Title: At2g02880 Mucin-like protein, Arabidopsis thaliana

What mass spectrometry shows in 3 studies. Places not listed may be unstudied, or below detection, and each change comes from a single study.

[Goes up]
ciaf1-1 mutant vs wild type Col-0 — leaves of mature rosette of Arabidopsis thaliana — 1.5x (n=2)

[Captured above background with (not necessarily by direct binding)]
SPL-GFP anti-GFP pull-down vs input — anti-GFP pull-downs from nuclear extracts of induced inflorescences of Arabidopsis thaliana pSPL:SPL-GFP pAP1:AP1-GR ap1 cal plants at 9 days after induction vs nuclear extracts of induced inflorescences of Arabidopsis thaliana pSPL:SPL-GFP pAP1:AP1-GR ap1 cal plants at 9 days after induction — 5.6x (n=4)
mtIF3-HA pull-down vs wild-type control pull-down — anti-HA pull-downs from mitochondria purified from Arabidopsis thaliana — quantified only in mtIF3-HA (n=2)